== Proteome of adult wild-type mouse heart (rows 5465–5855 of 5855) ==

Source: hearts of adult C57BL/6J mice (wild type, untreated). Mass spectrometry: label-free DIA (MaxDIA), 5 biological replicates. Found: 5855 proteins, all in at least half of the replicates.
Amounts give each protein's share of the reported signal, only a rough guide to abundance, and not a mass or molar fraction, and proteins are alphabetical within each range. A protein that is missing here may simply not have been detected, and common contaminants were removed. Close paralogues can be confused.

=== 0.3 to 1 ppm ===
2410004B18Rik [Q9CWU4]; A430005L14Rik [Q80WR5]; Abi3 [Q8BYZ1]; Accs [A2AIG8]; Adam9 [Q61072]; Agap3 [Q8VHH5]; Agfg2 [Q80WC7]; Aif1 [O70200]; Aldh3a1 [P47739]; Aldh3b2/Aldh3b1/Aldh3b3 [E9Q3E1]; Alg1 [Q921Q3].
Anapc2 [Q8BZQ7]; Anapc7 [Q9WVM3]; Ankmy2 [Q3TPE9]; Ankrd52 [Q8BTI7]; Ap4m1 [Q9JKC7]; Arfrp1 [Q8BXL7]; Arhgap24 [Q8C4V1]; Arhgap27 [A2AB59]; Arhgap44 [Q5SSM3]; Arhgap6 [O54834]; Arhgef40 [Q3UPH7].
Arl6 [O88848]; Arsb [P50429]; Asb14 [Q8C6Y6]; Atg10 [Q8R1P4]; Atg4b [Q8BGE6]; Atl1 [Q8BH66]; Atxn3 [Q9CVD2]; B4galt1 [P15535]; Bad [Q61337]; Basp1 [Q91XV3]; Birc2 [Q62210].
Btbd1 [P58544]; Camk2b [P28652]; Camsap1 [A2AHC3]; Cbfb [Q08024]; Ccser2 [Q3UHI0]; Cd68 [P31996]; Cd74 [P04441]; Cd99 [Q8VCN6]; Cdc26 [Q99JP4]; Cdk5rap1 [Q8BTW8]; Cep120 [Q7TSG1].
Cers4 [Q9D6J1]; Chd1l [Q9CXF7]; Chil3 [O35744]; Ciao2a [Q9DCL2]; Ckmt1 [P30275]; Clcn4 [Q61418]; Cnksr1 [A2A9K7]; Cnksr3 [Q8BMA3]; Cnpy3 [Q9DAU1]; Coa8 [Q9CQW7]; Coil [Q5SU73].
Col4a5 [Q63ZW6]; Coprs [Q9CQ13]; Crtap [Q9CYD3]; Csnk1e [Q9JMK2]; Cstf2t [Q8C7E9]; Ctr9 [Q62018]; Ctss [O70370]; Cul4b [A2A432]; Cwc22 [Q8C5N3]; Cyld [Q80TQ2]; Cyp2b10 [P12791].
Dcaf5 [Q80T85]; Dda1 [Q9D9Z5]; Ddx18 [Q8K363]; Ddx50 [Q99MJ9]; Dennd5a [Q6PAL8]; Derpc [P0CG14]; Dgke [Q9R1C6]; Dhx37 [Q6NZL1]; Dimt1 [Q9D0D4]; Dnaaf10 [Q8BGF3]; Dnajc16 [Q80TN4].
Dolpp1 [Q9JMF7]; Dpagt1 [P42867]; Dpf2 [Q61103]; Dph1 [Q5NCQ5]; Dpysl4 [O35098]; E2f4 [Q8R0K9]; Edc3 [Q8K2D3]; Eif4e2 [Q8BMB3]; Eloa [Q8CB77]; Eri1 [Q7TMF2]; Etfbkmt [Q80ZM3].
Evl [P70429]; F8a1 [Q00558]; Fam171a1 [A2ATL1]; Fam177a1 [Q8BR63]; Fam50a/Fam50b [Q9WV03]; Fastkd1 [Q6DI86]; Fbxl22 [Q8C7B6]; Fbxo4 [Q8CHQ0]; Fbxw11/Btrc [Q5SRY7]; Fkbp11 [Q9D1M7]; Foxk1 [P42128].
Fuca1 [Q99LJ1]; Galns [Q571E4]; Gba2 [Q69ZF3]; Gcc1 [Q9D4H2]; Get1 [Q8K0D7]; Ggact [Q923B0]; Gkap1 [Q9JMB0]; Gm2a [Q60648]; Gnmt [Q9QXF8]; Gpalpp1 [Q69ZC8]; Gpc6 [Q9R087].
H1f10 [Q80ZM5]; H2bc26/H2bu2/H2bc21 [Q8CGP0]; Hat1 [Q8BY71]; Heatr6 [Q6P1G0]; Hlcs [Q920N2]; Hpf1 [Q8CFE2]; Hspa1l [P16627]; Htra1 [Q9R118]; Ighv1-47 [A0A075B5V8]; Ighv1-55 [A0A075B5W6]; Ighv1-62-2 [A0A075B680].
Ighv5-17 [A0A075B5R1]; Ighv5-4 [P18527]; Ighv9-3 [A0A0B4J1J5]; Igkv2-137 [P01630]; Igkv4-53 [A0A075B677]; Igkv4-63 [A0A075B5M1]; Igkv6-14 [A0A140T8P1]; Iglv3 [A0A0B4J1K5]; Inpp5d [Q9ES52]; Inpp5j [P59644]; Irf2bp1 [Q8R3Y8].
Itm2c [Q91VK4]; Jmjd6 [Q9ERI5]; Josd2 [Q9CR30]; Kcnj2 [P35561]; Kctd10 [Q922M3]; Kdsr [Q6GV12]; Kiaa0513 [Q8R0A7]; Kif2c [Q922S8]; Klhl24 [Q8BRG6]; Klhl35 [Q9CZ49]; Krt18 [P05784].
Lgals8 [Q9JL15]; Lrch4 [Q921G6]; Ltbp2 [O08999]; Luc7l [Q9CYI4]; Lyar [Q08288]; Lyplal1 [Q3UFF7]; Mad1l1 [Q9WTX8]; Man2a2 [Q8BRK9]; Mbd1 [Q9Z2E2]; Mcfd2 [Q8K5B2]; Med24 [Q99K74].
Med30 [Q9CQI9]; Mettl3 [Q8C3P7]; Mettl5 [Q8K1A0]; Mfap1b/Mfap1a [C0HKD9]; Mfsd10 [Q9D2V8]; Mfsd6 [D3Z183]; Mgme1 [Q9CXC3]; Mgp [P19788]; Mitf [Q08874]; Mlst8 [Q9DCJ1]; Morf4l1 [P60762].
Mpig6b [D7PDD4]; Mreg [Q6NVG5]; Mrfap1 [Q9CQL7]; Mrpl42 [Q9CPV3]; Mrtfb [P59759]; Mtfr1 [Q99MB2]; Mtmr12 [Q80TA6]; Mtmr9 [Q9Z2D0]; Mug5 [A0A0N4SVU1]; Naa11 [Q3UX61]; Nav1 [Q8CH77].
Ndel1 [Q9ERR1]; Ndrg3 [Q9QYF9]; Neu1 [O35657]; Nfatc2 [Q60591]; Nfkbib [Q60778]; Nfyb [P63139]; Nkiras1 [Q8CEC5]; Nmd3 [Q99L48]; Nop2 [Q922K7]; Nos1ap [Q9D3A8]; Nppa [P05125].
Nrp2 [O35375]; Nup43 [P59235]; Ormdl3 [Q9CPZ6]; Ostc [Q78XF5]; Otc [P11725]; P2rx4 [Q9JJX6]; Pacs2 [Q3V3Q7]; Pals1 [Q9JLB2]; Parg [O88622]; Parn [Q8VDG3]; Pawr [Q925B0].
Pbx1 [P41778]; Pcsk1n [Q9QXV0]; Pcyox1l [Q8C7K6]; Pde8a [O88502]; Phc2 [Q9QWH1]; Phospho2 [Q9D9M5]; Pla2g15 [Q8VEB4]; Pld4 [Q8BG07]; Plekhf2 [Q91WB4]; Plpp6 [Q9D4F2]; Pno1 [Q9CPS7].
Pnp2 [Q9D8C9]; Polr2i [P60898]; Pop1 [Q9D4G5]; Ppil3 [Q9D6L8]; Ppp1r10 [Q80W00]; Ppp1r8 [Q8R3G1]; Ppp1r9a [Q3UXW4]; Ppp4r2 [Q0VGB7]; Prkce [P16054]; Proz [Q9CQW3]; Prpf38a [Q4FK66].
Ptdss2 [Q9Z1X2]; Ptp4a3 [Q9D658]; Ptprj [Q64455]; Q8BN57 (Protein C3orf33 homolog); Q8C5K5 (Uncharacterized protein CXorf38 homolog); Qrich1 [Q3UA37]; Qtrt2 [B8ZXI1]; Rab13 [Q9DD03]; Rab27a [Q9ERI2]; Rab3b [Q9CZT8]; Rabepk [Q8VCH5].
Rabl3 [Q9D4V7]; Rassf3 [Q99P51]; Rbm12b1/Rbm12b2 [Q80YR9]; Rbm22 [Q8BHS3]; Rdh11 [Q9QYF1]; Rel [P15307]; Rem1 [O35929]; Rfc1 [P35601]; Rfesd [Q8K2P6]; Rflnb [Q5SVD0]; Rft1 [Q8C3B8].
Rint1 [Q8BZ36]; Rnf113a2 [Q14B01]; Rnf166 [Q3U9F6]; Rnf170 [Q8CBG9]; Rpf2 [Q9JJ80]; Rps6ka5 [Q8C050]; Rrn3 [B2RS91]; Rsc1a1 [Q9ER99]; Rusf1 [Q91W34]; Saa1 [P05366]; Samd4b [Q80XS6].
Sdhaf4 [Q8BTE0]; Selenbp2 [Q63836]; Selenoi [Q80TA1]; Septin6 [Q9R1T4]; Sigirr [Q9JLZ8]; Sirt1 [Q923E4]; Slc14a1 [Q8VHL0]; Slc29a2 [Q61672]; Slc35b2 [Q91ZN5]; Slc35e1 [Q8CD26]; Slc4a1ap [E9Q1Q0].
Slco3a1 [Q8R3L5]; Smad4 [P97471]; Smad5/Smad1 [P97454]; Snap25 [P60879]; Snx16 [Q8C080]; Sort1 [Q6PHU5]; Sphk2 [Q9JIA7]; Srek1 [Q8BZX4]; Srxn1 [Q9D975]; St3gal6 [Q8VIB3]; Syvn1 [Q9DBY1].
Tab2 [Q99K90]; Taf9b/Taf9 [Q6NZA9]; Tcaf2 [Q921K8]; Tcf25 [Q8R3L2]; Ten1 [Q9D7K2]; Tex2 [Q6ZPJ0]; Tex264 [E9Q137]; Tgfbrap1 [Q3UR70]; Tmem209 [Q8BRG8]; Tmem53 [Q9D0Z3]; Tmem63a [Q91YT8].
Tor3a [Q9ER38]; Trip4 [Q9QXN3]; Trir [Q9D735]; Trmt2a [Q8BNV1]; Tspan14 [Q8QZY6]; Tssc4 [Q9JHE7]; Tyw5 [A2RSX7]; Ubl7 [Q91W67]; Ubn1 [Q4G0F8]; Ubr7 [Q8BU04]; Ubxn2a [Q99KJ0].
Ucp1 [P12242]; Ufsp1 [Q9CZP0]; Upp1 [P52624]; Vav2 [Q60992]; Vmp1 [Q99KU0]; Wbp4 [Q61048]; Wdcp [Q6NV72]; Wipf1 [Q8K1I7]; Zc2hc1a [Q8BJH1]; Zdhhc17 [Q80TN5]; Zeb2 [Q9R0G7].
Zfand2b [Q91X58]; Zfand6 [Q9DCH6]; Znf326 [O88291]; Znf830 [Q8R1N0]; Zranb2 [Q9R020]; Zswim8 [Q3UHH1].

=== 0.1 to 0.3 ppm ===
Aagab [Q8R2R3]; Adgrg1 [Q8K209]; Akr1c19 [G3X9Y6]; Ano1 [Q8BHY3]; Aph1a [Q8BVF7]; Bnip2 [O54940]; Cdk2 [P97377]; Ces3a/Ces3b [Q63880]; Clec1a [Q8BWY2]; Cnep1r1 [Q3UJ81]; Col12a1 [Q60847]; Ctc1 [Q5SUQ9]; Ctcf [Q61164]; Cyb5rl [B1AS42]; Ddx56 [Q9D0R4]; Derl2/Derl3 [Q8BNI4]; Dnajc17 [Q91WT4]; Dolk [Q8R2Y3]; Dync2i2 [Q5U4F6]; Elp5 [Q99L85]; Eps8l2 [Q99K30]; Erc2 [Q6PH08]; Fhip2a [Q8CDM8]; Fli1 [P26323]; Fndc3b [Q6NWW9]; Fut8 [Q9WTS2]; Glmn [Q8BZM1]; Gnl3l [Q6PGG6]; Gorasp1 [Q91X51]; Gpr108 [Q91WD0].
Grpel2 [O88396]; H2-Q4 [Q8HWB2]; H2-Q7/H2-Q9 [P14429]; Hpd [P49429]; Ints6 [Q6PCM2]; Kif3b [Q61771]; Leo1 [Q5XJE5]; Lnx2 [Q91XL2]; Lsamp [Q8BLK3]; Manbal [Q9D8X0]; Map2k5 [Q9WVS7]; Map4k3 [Q99JP0]; Mbd3 [Q9Z2D8]; Mgmt [P26187]; Mib2 [Q8R516]; Mst1 [P26928]; Myo9a [Q8C170]; Nrf1 [Q9WU00]; Nsdhl [Q9R1J0]; Pdlim2 [Q8R1G6]; Pik3ip1 [Q7TMJ8]; Pin1rt1 [Q3ULQ2]; Plcb1 [Q9Z1B3]; Polr2m [Q6P6I6]; Ppwd1 [Q8CEC6]; Pqbp1 [Q91VJ5]; Q9D9H8 (Mitochondrial protein C2orf69 homolog); Rcbtb2 [Q99LJ7]; Selenoh [Q3UQA7]; Sema7a [Q9QUR8].
Sh2d3c [Q9QZS8]; Slc25a28 [Q8R0Z5]; Sos1 [Q62245]; Synrg [Q5SV85]; Tmem165 [P52875]; Toe1 [Q9D2E2]; Tpcn1 [Q9EQJ0]; Ubtd1/Ubtd2 [Q91WB7]; Was [P70315]; Wdr43 [Q6ZQL4]; Yipf5 [Q9EQQ2]; Ypel5 [P62700]; Zfyve19 [Q9DAZ9]; Zmiz1 [Q6P1E1].

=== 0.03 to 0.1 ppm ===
Ighv7-4 [A0A0A6YXL5]; Mmtag2 [Q99LX5]; Q3TQI7 (Splicing factor C9orf78 homolog).